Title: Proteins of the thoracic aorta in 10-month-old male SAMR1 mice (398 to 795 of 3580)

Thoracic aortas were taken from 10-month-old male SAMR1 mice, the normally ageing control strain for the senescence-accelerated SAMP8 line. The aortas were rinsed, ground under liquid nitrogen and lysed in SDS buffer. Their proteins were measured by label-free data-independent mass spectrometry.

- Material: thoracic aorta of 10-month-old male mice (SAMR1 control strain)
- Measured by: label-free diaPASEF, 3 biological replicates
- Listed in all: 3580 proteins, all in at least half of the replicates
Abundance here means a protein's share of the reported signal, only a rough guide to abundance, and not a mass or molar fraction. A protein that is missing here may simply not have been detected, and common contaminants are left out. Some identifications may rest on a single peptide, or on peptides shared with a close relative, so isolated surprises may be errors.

gene	protein name	abundance (%)
Efemp2	EGF-containing fibulin-like extracellular matrix protein 2	0.024
Ppp2r1a	Serine/threonine-protein phosphatase 2A 65 kDa regulatory subunit A alpha isoform	0.024
Pf4	Platelet factor 4	0.024
Lama4	Laminin subunit alpha-4	0.024
Sh3bgrl	Adapter Sh3bgrl	0.024
Gnai2	Guanine nucleotide-binding protein G(i) subunit alpha-2	0.023
Cavin3	Caveolae-associated protein 3	0.023
Rab7a	Ras-related protein Rab-7a	0.023
Akr1b1	Aldo-keto reductase family 1 member B1	0.023
Uqcrb	Cytochrome b-c1 complex subunit 7	0.023
Calu	Calumenin	0.023
Sod2	Superoxide dismutase [Mn], mitochondrial	0.023
Slc25a3	Solute carrier family 25 member 3	0.023
Got2	Aspartate aminotransferase, mitochondrial	0.023
Ak2	Adenylate kinase 2, mitochondrial	0.023
Pdlim3	PDZ and LIM domain protein 3	0.023
Usp5	Ubiquitin carboxyl-terminal hydrolase 5	0.022
Bsg	Basigin	0.022
Atp5f1c	ATP synthase F(1) complex subunit gamma, mitochondrial	0.022
Hnrnph1	Heterogeneous nuclear ribonucleoprotein H	0.022
Mecp2	Methyl-CpG-binding protein 2	0.022
Ak1	Adenylate kinase isoenzyme 1	0.022
Esd	S-formylglutathione hydrolase	0.022
Ppp1r12a	Protein phosphatase 1 regulatory subunit 12A	0.022
Nt5e	5'-nucleotidase	0.022
Anxa7	Annexin A7	0.022
Atp5me	ATP synthase F(0) complex subunit e, mitochondrial	0.022
Ube2n	Ubiquitin-conjugating enzyme E2 N	0.022
B2m	Beta-2-microglobulin	0.021
Ncam1	Neural cell adhesion molecule 1	0.021
Sdha	Succinate dehydrogenase [ubiquinone] flavoprotein subunit, mitochondrial	0.021
Atp5pb	ATP synthase peripheral stalk subunit b, mitochondrial	0.021
Cox7a2	Cytochrome c oxidase subunit 7A2, mitochondrial	0.021
Ace	Angiotensin-converting enzyme	0.021
Hnrnpk	Heterogeneous nuclear ribonucleoprotein K	0.021
Cfh	Complement factor H	0.021
Gpx1	Glutathione peroxidase 1	0.021
Ranbp1	Ran-specific GTPase-activating protein	0.021
Ptpa	Serine/threonine-protein phosphatase 2A activator	0.021
Ctsd	Cathepsin D	0.021
Eef1d	Elongation factor 1-delta	0.021
Ndufb5	NADH dehydrogenase [ubiquinone] 1 beta subcomplex subunit 5, mitochondrial	0.021
Igfbp7	Insulin-like growth factor-binding protein 7	0.021
Clic4	Chloride intracellular channel protein 4	0.021
Ywhaq	14-3-3 protein theta	0.021
Arf3/Arf1	ADP-ribosylation factor 3	0.021
Stom	Stomatin	0.02
Hnrnpa3	Heterogeneous nuclear ribonucleoprotein A3	0.02
Ldb3	LIM domain-binding protein 3	0.02
Cox7a1	Cytochrome c oxidase subunit 7A1, mitochondrial	0.02
Pdhx	Pyruvate dehydrogenase protein X component, mitochondrial	0.02
Cd9	CD9 antigen	0.02
Aldh1a1	Aldehyde dehydrogenase 1A1	0.02
Lama5	Laminin subunit alpha-5	0.02
Mcam	Cell surface glycoprotein MUC18	0.02
Dag1	Dystroglycan 1	0.02
Psmd4	26S proteasome non-ATPase regulatory subunit 4	0.02
Ahcy	Adenosylhomocysteinase	0.02
Tmed10	Transmembrane emp24 domain-containing protein 10	0.02
Isoc2a	Isochorismatase domain-containing protein 2A	0.02
Cpa3	Mast cell carboxypeptidase A	0.02
Ahsg	Alpha-2-HS-glycoprotein	0.02
Immt	MICOS complex subunit Mic60	0.02
Pc	Pyruvate carboxylase, mitochondrial	0.019
Crip2	Cysteine-rich protein 2	0.019
Serpina1d	Alpha-1-antitrypsin 1-4	0.019
Lmnb2	Lamin-B2	0.019
Rack1	Small ribosomal subunit protein RACK1	0.019
Cavin2	Caveolae-associated protein 2	0.019
Atp1a3	Sodium/potassium-transporting ATPase subunit alpha-3	0.019
Fth1	Ferritin heavy chain	0.019
Fblim1	Filamin-binding LIM protein 1	0.019
Serpinf2	Alpha-2-antiplasmin	0.019
Sparcl1	SPARC-like protein 1	0.019
Rps12	Small ribosomal subunit protein eS12	0.019
Snca	Alpha-synuclein	0.019
Mustn1	Musculoskeletal embryonic nuclear protein 1	0.019
Oat	Ornithine aminotransferase, mitochondrial	0.019
Rab5c	Ras-related protein Rab-5C	0.019
Esyt1	Extended synaptotagmin-1	0.019
Anxa11	Annexin A11	0.019
Cd200	OX-2 membrane glycoprotein	0.019
Sfxn3	Sideroflexin-3	0.019
Atp5pf	ATP synthase peripheral stalk subunit F6, mitochondrial	0.019
Sptbn1	Spectrin beta chain, non-erythrocytic 1	0.019
Eml2	Echinoderm microtubule-associated protein-like 2	0.019
Psme1	Proteasome activator complex subunit 1	0.018
Ywhah	14-3-3 protein eta	0.018
Phb2	Prohibitin-2	0.018
Cox6c	Cytochrome c oxidase subunit 6C	0.018
Ppp1ca	Serine/threonine-protein phosphatase PP1-alpha catalytic subunit	0.018
Tuba4a	Tubulin alpha-4A chain	0.018
Fabp1	Fatty acid-binding protein, liver	0.018
Cox6b1	Cytochrome c oxidase subunit 6B1	0.018
Dmd	Dystrophin	0.018
Ina	Alpha-internexin	0.018
Vwf	von Willebrand factor	0.018
Ncl	Nucleolin	0.017
Capn2	Calpain-2 catalytic subunit	0.017
Gatd3	Glutamine amidotransferase-like class 1 domain-containing protein 3, mitochondrial	0.017
Gdi1	Rab GDP dissociation inhibitor alpha	0.017
Pkp4	Plakophilin-4	0.017
Ppp1cb	Serine/threonine-protein phosphatase PP1-beta catalytic subunit	0.017
Vdac3	Non-selective voltage-gated ion channel VDAC3	0.017
Ndufv2	NADH dehydrogenase [ubiquinone] flavoprotein 2, mitochondrial	0.017
Cct4	T-complex protein 1 subunit delta	0.017
Atic	Bifunctional purine biosynthesis protein ATIC	0.017
Nme1	Nucleoside diphosphate kinase A	0.017
S100a13	Protein S100-A13	0.017
Ephx1	Epoxide hydrolase 1	0.017
Itgav	Integrin alpha-V	0.017
Sorbs2	Sorbin and SH3 domain-containing protein 2	0.017
Ndufb8	NADH dehydrogenase [ubiquinone] 1 beta subcomplex subunit 8, mitochondrial	0.017
Syne3	Nesprin-3	0.017
Clic1	Chloride intracellular channel protein 1	0.017
Rps3	Small ribosomal subunit protein uS3	0.017
Dync1h1	Cytoplasmic dynein 1 heavy chain 1	0.017
Gng12	Guanine nucleotide-binding protein G(I)/G(S)/G(O) subunit gamma-12	0.016
Pcbp1	Poly(rC)-binding protein 1	0.016
Ctbp2	C-terminal-binding protein 2	0.016
Oxct1	Succinyl-CoA:3-ketoacid coenzyme A transferase 1, mitochondrial	0.016
Map1b	Microtubule-associated protein 1B	0.016
Vwa5a	von Willebrand factor A domain-containing protein 5A	0.016
Atp5mf	ATP synthase F(0) complex subunit f, mitochondrial	0.016
Sri	Sorcin	0.016
Ighv1-62-3/Ighv1-72	Ig heavy chain V region 186-1	0.016
Aldh9a1	4-trimethylaminobutyraldehyde dehydrogenase	0.016
Hadh	Hydroxyacyl-coenzyme A dehydrogenase, mitochondrial	0.016
Hibadh	3-hydroxyisobutyrate dehydrogenase, mitochondrial	0.016
Apoh	Beta-2-glycoprotein 1	0.016
Bckdha	2-oxoisovalerate dehydrogenase subunit alpha, mitochondrial	0.016
Ndufb10	NADH dehydrogenase [ubiquinone] 1 beta subcomplex subunit 10	0.015
Glrx	Glutaredoxin-1	0.015
F2	Prothrombin	0.015
Rpsa	Small ribosomal subunit protein uS2	0.015
Psmb6	Proteasome subunit beta type-6	0.015
Rps9	Small ribosomal subunit protein uS4	0.015
Cct6a	T-complex protein 1 subunit zeta	0.015
Des	Desmin	0.015
Ran	GTP-binding nuclear protein Ran	0.015
Hrg	Histidine-rich glycoprotein	0.015
Idh3g	Isocitrate dehydrogenase [NAD] subunit gamma 1, mitochondrial	0.015
Pdia4	Protein disulfide-isomerase A4	0.015
Tcp1	T-complex protein 1 subunit alpha	0.015
Actn3	Alpha-actinin-3	0.015
Psmb1	Proteasome subunit beta type-1	0.015
Smoc1	SPARC-related modular calcium-binding protein 1	0.015
Cd36	Platelet glycoprotein 4	0.015
Slc25a1	Tricarboxylate transport protein, mitochondrial	0.015
P03987	Ig gamma-3 chain C region	0.015
Pcca	Propionyl-CoA carboxylase alpha chain, mitochondrial	0.015
Fam210a	Protein FAM210A	0.015
Psmb4	Proteasome subunit beta type-4	0.015
Apeh	Acylamino-acid-releasing enzyme	0.015
Ppp1r14a	Protein phosphatase 1 regulatory subunit 14A	0.015
Ppp2cb	Serine/threonine-protein phosphatase 2A catalytic subunit beta isoform	0.015
Col4a1	Collagen alpha-1(IV) chain	0.015
Pde9a	High affinity cGMP-specific 3',5'-cyclic phosphodiesterase 9A	0.015
Pccb	Propionyl-CoA carboxylase beta chain, mitochondrial	0.015
Pdlim5	PDZ and LIM domain protein 5	0.015
Lta4h	Leukotriene A-4 hydrolase	0.015
Alad	Delta-aminolevulinic acid dehydratase	0.015
Gclm	Glutamate--cysteine ligase regulatory subunit	0.015
Cpne3	Copine-3	0.015
Itih4	Inter alpha-trypsin inhibitor, heavy chain 4	0.015
Tmsb4x	Thymosin beta-4	0.015
Mpz	Myelin protein P0	0.014
Psma6	Proteasome subunit alpha type-6	0.014
Pgd	6-phosphogluconate dehydrogenase, decarboxylating	0.014
Arl6ip5	PRA1 family protein 3	0.014
Myh1	Myosin-1	0.014
Dynll1/Dynll2	Dynein light chain 1, cytoplasmic	0.014
Septin9	Septin-9	0.014
P2rx1	P2X purinoceptor 1	0.014
Cav2	Caveolin-2	0.014
Add1	Alpha-adducin	0.014
Rab6b	Ras-related protein Rab-6B	0.014
Canx	Calnexin	0.014
Hmgb1	High mobility group protein B1	0.014
Mtatp8	ATP synthase F(0) complex subunit 8	0.014
Arpc3	Actin-related protein 2/3 complex subunit 3	0.014
Pnp	Purine nucleoside phosphorylase	0.014
Pon1	Serum paraoxonase/arylesterase 1	0.014
Mpp1	55 kDa erythrocyte membrane protein	0.014
Nckap1	Nck-associated protein 1	0.014
Ivd	Isovaleryl-CoA dehydrogenase, mitochondrial	0.014
Actr1a	Alpha-centractin	0.014
Kif5b	Kinesin-1 heavy chain	0.014
Nedd4	E3 ubiquitin-protein ligase NEDD4	0.014
Fabp3	Fatty acid-binding protein, heart	0.014
Rps8	Small ribosomal subunit protein eS8	0.014
Rac2	Ras-related C3 botulinum toxin substrate 2	0.013
Myh3	Myosin-3	0.013
Synpo2	Synaptopodin-2	0.013
Rpl27a	Large ribosomal subunit protein uL15	0.013
Rpl22	Large ribosomal subunit protein eL22	0.013
Psma3	Proteasome subunit alpha type-3	0.013
Stx12	Syntaxin-12	0.013
Itga7	Integrin alpha-7	0.013
Pgrmc1	Membrane-associated progesterone receptor component 1	0.013
Eef1a2	Elongation factor 1-alpha 2	0.013
Dysf	Dysferlin	0.013
Smarcc2	SWI/SNF complex subunit SMARCC2	0.013
Eif5a	Eukaryotic translation initiation factor 5A-1	0.013
Col14a1	Collagen alpha-1(XIV) chain	0.013
Rps25	Small ribosomal subunit protein eS25	0.013
Ltbp1	Latent-transforming growth factor beta-binding protein 1	0.013
Rpl6	Large ribosomal subunit protein eL6	0.013
Psma5	Proteasome subunit alpha type-5	0.013
Ndufb11	NADH dehydrogenase [ubiquinone] 1 beta subcomplex subunit 11, mitochondrial	0.013
Rcn3	Reticulocalbin-3	0.013
Fau	Ubiquitin-like FUBI-ribosomal protein eS30 fusion protein	0.013
Aifm1	Apoptosis-inducing factor 1, mitochondrial	0.013
Col12a1	Collagen alpha-1(XII) chain	0.013
Grhpr	Glyoxylate reductase/hydroxypyruvate reductase	0.013
Tmem43	Transmembrane protein 43	0.013
Pon3	Serum paraoxonase/lactonase 3	0.013
Rab18	Ras-related protein Rab-18	0.013
Psmb9	Proteasome subunit beta type-9	0.013
Rhag	Ammonium transporter Rh type A	0.013
Cryab	Alpha-crystallin B chain	0.013
Acaca	Acetyl-CoA carboxylase 1	0.013
Taldo1	Transaldolase	0.013
Ndufa10	NADH dehydrogenase [ubiquinone] 1 alpha subcomplex subunit 10, mitochondrial	0.013
Nnt	NAD(P) transhydrogenase, mitochondrial	0.012
Ndufc2	NADH dehydrogenase [ubiquinone] 1 subunit C2	0.012
Pfkl	ATP-dependent 6-phosphofructokinase, liver type	0.012
C4b	Complement C4-B	0.012
Niban1	Protein Niban 1	0.012
Hnrnpm	Heterogeneous nuclear ribonucleoprotein M	0.012
Bcap31	B-cell receptor-associated protein 31	0.012
Aldob	Fructose-bisphosphate aldolase B	0.012
Ndufab1	Acyl carrier protein, mitochondrial	0.012
Septin2	Septin-2	0.012
Apoc3	Apolipoprotein C-III	0.012
Prkcsh	Glucosidase 2 subunit beta	0.012
Hspa4	Heat shock 70 kDa protein 4	0.012
Adh5	Alcohol dehydrogenase class-3	0.012
Apoc2	Apolipoprotein C-II	0.012
Eno3	Beta-enolase	0.012
Reep5	Receptor expression-enhancing protein 5	0.012
Has1	Hyaluronan synthase 1	0.012
Ass1	Argininosuccinate synthase	0.012
Cand1	Cullin-associated NEDD8-dissociated protein 1	0.012
Ndufs4	NADH dehydrogenase [ubiquinone] iron-sulfur protein 4, mitochondrial	0.012
Clybl	Citramalyl-CoA lyase, mitochondrial	0.012
Dbt	Lipoamide acyltransferase component of branched-chain alpha-keto acid dehydrogenase complex, mitochondrial	0.012
Igkv6-17	Immunoglobulin kappa chain variable 6-17	0.012
Nptn	Neuroplastin	0.012
Rab1a	Ras-related protein Rab-1A	0.012
Arpc1b	Actin-related protein 2/3 complex subunit 1B	0.012
Itgb3	Integrin beta-3	0.012
Gnaq	Guanine nucleotide-binding protein G(q) subunit alpha	0.012
Add2	Beta-adducin	0.012
Fbxl17	F-box/LRR-repeat protein 17	0.012
Pgam2	Phosphoglycerate mutase 2	0.012
Tnc	Tenascin	0.012
Lman2	Vesicular integral-membrane protein VIP36	0.012
Syncrip	Heterogeneous nuclear ribonucleoprotein Q	0.012
Itih2	Inter-alpha-trypsin inhibitor heavy chain H2	0.011
Coro1b	Coronin-1B	0.011
Apmap	Adipocyte plasma membrane-associated protein	0.011
Cbr1	Carbonyl reductase [NADPH] 1	0.011
Hnrnpl	Heterogeneous nuclear ribonucleoprotein L	0.011
Cndp2	Cytosolic non-specific dipeptidase	0.011
Pdia6	Protein disulfide-isomerase A6	0.011
Eif4b	Eukaryotic translation initiation factor 4B	0.011
Tmpo	Lamina-associated polypeptide 2, isoforms beta/delta/epsilon/gamma	0.011
Eef1g	Elongation factor 1-gamma	0.011
Ndrg2	Protein NDRG2	0.011
Cpt2	Carnitine O-palmitoyltransferase 2, mitochondrial	0.011
Fbln2	Fibulin-2	0.011
Lrp1	Prolow-density lipoprotein receptor-related protein 1	0.011
Pgls	6-phosphogluconolactonase	0.011
Tpd52l2	Tumor protein D54	0.011
P01878	Ig alpha chain C region	0.011
Hmgcs2	Hydroxymethylglutaryl-CoA synthase, mitochondrial	0.011
Mb	Myoglobin	0.011
Gnas	Guanine nucleotide-binding protein G(s) subunit alpha isoforms XLas	0.011
Pvalb	Parvalbumin alpha	0.011
Pcmt1	Protein-L-isoaspartate(D-aspartate) O-methyltransferase	0.011
Sec13	Protein SEC13 homolog	0.011
Dnm2	Dynamin-2	0.011
Sar1b	Small COPII coat GTPase SAR1B	0.011
Sorbs1	Sorbin and SH3 domain-containing protein 1	0.011
Chchd3	MICOS complex subunit Mic19	0.011
Hnrnpc	Heterogeneous nuclear ribonucleoproteins C1/C2	0.011
Rnh1	Ribonuclease inhibitor	0.011
Pdcd6ip	Programmed cell death 6-interacting protein	0.011
Entpd1	Ectonucleoside triphosphate diphosphohydrolase 1	0.011
Ndufs2	NADH dehydrogenase [ubiquinone] iron-sulfur protein 2, mitochondrial	0.011
Parvb	Beta-parvin	0.011
Rpl13	Large ribosomal subunit protein eL13	0.011
Dmtn	Dematin	0.011
Sh3bgrl3	SH3 domain-binding glutamic acid-rich-like protein 3	0.011
Ndufs7	NADH dehydrogenase [ubiquinone] iron-sulfur protein 7, mitochondrial	0.011
Gsr	Glutathione reductase, mitochondrial	0.011
Capns1	Calpain small subunit 1	0.011
Maob	Amine oxidase [flavin-containing] B	0.011
Ap2b1	AP-2 complex subunit beta	0.011
Ehd1	EH domain-containing protein 1	0.011
Psmb7	Proteasome subunit beta type-7	0.011
Rpn1	Dolichyl-diphosphooligosaccharide--protein glycosyltransferase subunit 1	0.011
Mpst	3-mercaptopyruvate sulfurtransferase	0.011
Me1	NADP-dependent malic enzyme	0.011
Cd34	Hematopoietic progenitor cell antigen CD34	0.011
Rock1	Rho-associated protein kinase 1	0.011
Rrbp1	Ribosome-binding protein 1	0.011
Glrx3	Glutaredoxin-3	0.01
Nsfl1c	NSFL1 cofactor p47	0.01
Mecr	Enoyl-[acyl-carrier-protein] reductase, mitochondrial	0.01
Naca	Nascent polypeptide-associated complex subunit alpha, muscle-specific form	0.01
Cct2	T-complex protein 1 subunit beta	0.01
Septin7	Septin-7	0.01
Dtna	Dystrobrevin alpha	0.01
Fxyd1	Phospholemman	0.01
G6pdx	Glucose-6-phosphate 1-dehydrogenase X	0.01
Emd	Emerin	0.01
Copa	Coatomer subunit alpha	0.01
Fetub	Fetuin-B	0.01
Cd47	Leukocyte surface antigen CD47	0.01
Psmc2	26S proteasome regulatory subunit 7	0.01
Nudt6	Nucleoside diphosphate-linked moiety X motif 6	0.01
Ppp1r12b	Protein phosphatase 1 regulatory subunit 12B	0.01
Agrn	Agrin	0.01
Ndufa2	NADH dehydrogenase [ubiquinone] 1 alpha subcomplex subunit 2	0.01
Cmpk1	UMP-CMP kinase	0.01
Dpep1	Dipeptidase 1	0.01
Fmod	Fibromodulin	0.01
Vat1	Synaptic vesicle membrane protein VAT-1 homolog	0.01
Pfkp	ATP-dependent 6-phosphofructokinase, platelet type	0.01
Cdc42	Cell division control protein 42 homolog	0.01
Mapk1	Mitogen-activated protein kinase 1	0.01
Srsf1	Serine/arginine-rich splicing factor 1	0.01
Cstb	Cystatin-B	0.01
Atp2b4	Plasma membrane calcium-transporting ATPase 4	0.0099
Ppa1	Inorganic pyrophosphatase	0.0099
Hnrnpa1	Heterogeneous nuclear ribonucleoprotein A1	0.0099
Idh1	Isocitrate dehydrogenase [NADP] cytoplasmic	0.0099
Ddx17	Probable ATP-dependent RNA helicase DDX17	0.0099
Map4	Microtubule-associated protein 4	0.0099
H2az1/H2az2	Histone H2A.Z	0.0099
Atp1a2	Sodium/potassium-transporting ATPase subunit alpha-2	0.0099
Enah	Protein enabled homolog	0.0099
Sntb1	Beta-1-syntrophin	0.0098
Itga2b	Integrin alpha-IIb	0.0098
Akr1a1	Aldo-keto reductase family 1 member A1	0.0098
Rpl18	Large ribosomal subunit protein eL18	0.0098
Rps19	Small ribosomal subunit protein eS19	0.0098
Glul	Glutamine synthetase	0.0098
Anpep	Aminopeptidase N	0.0098
Acly	ATP-citrate synthase	0.0097
Pgm1	Phosphoglucomutase-1	0.0097
Cast	Calpastatin	0.0097
Coq8a	Atypical kinase COQ8A, mitochondrial	0.0097
P06330	Ig heavy chain V region AC38 205.12	0.0097
Nap1l1	Nucleosome assembly protein 1-like 1	0.0097
Clta	Clathrin light chain A	0.0096
Suclg2	Succinate--CoA ligase [GDP-forming] subunit beta, mitochondrial	0.0096
Cfb	Complement factor B	0.0096
Lrrc17	Leucine-rich repeat-containing protein 17	0.0096
Ndufv1	NADH dehydrogenase [ubiquinone] flavoprotein 1, mitochondrial	0.0096
Nutf2	Nuclear transport factor 2	0.0095
Nid2	Nidogen-2	0.0095
Casq1	Calsequestrin-1	0.0095
Cttn	Src substrate cortactin	0.0095
Epb42	Protein 4.2	0.0095
Atp5f1e	ATP synthase F(1) complex subunit epsilon, mitochondrial	0.0095
Coq9	Ubiquinone biosynthesis protein COQ9, mitochondrial	0.0095
Syne1	Nesprin-1	0.0094
Psma1	Proteasome subunit alpha type-1	0.0094
Hspb7	Heat shock protein beta-7	0.0094
Hp1bp3	Heterochromatin protein 1-binding protein 3	0.0094
Synpo	Synaptopodin	0.0094
Glod4	Glyoxalase domain-containing protein 4	0.0094
Mbl1	Mannose-binding protein A	0.0094
Nap1l4	Nucleosome assembly protein 1-like 4	0.0094
Sdcbp	Syntenin-1	0.0093
Col6a6	Collagen alpha-6(VI) chain	0.0093
Acat2	Acetyl-CoA acetyltransferase, cytosolic	0.0093
Vapa	Vesicle-associated membrane protein-associated protein A	0.0093
Rps28	Small ribosomal subunit protein eS28	0.0093
Cct5	T-complex protein 1 subunit epsilon	0.0092
Rpl11	Large ribosomal subunit protein uL5	0.0092
Tubb6	Tubulin beta-6 chain	0.0092
Uba1	Ubiquitin-like modifier-activating enzyme 1	0.0092
Palld	Palladin	0.0092
Vps25	Vacuolar protein-sorting-associated protein 25	0.0091
Efemp1	EGF-containing fibulin-like extracellular matrix protein 1	0.0091
Trap1	Heat shock protein 75 kDa, mitochondrial	0.0091
Fus	RNA-binding protein FUS	0.0091
Ecm1	Extracellular matrix protein 1	0.009
Dhx9	ATP-dependent RNA helicase A	0.009
Ckap4	Cytoskeleton-associated protein 4	0.009
Txndc5	Thioredoxin domain-containing protein 5	0.009
Spr	Sepiapterin reductase	0.009
Eef1b	Elongation factor 1-beta	0.009
Myh6	Myosin-6	0.009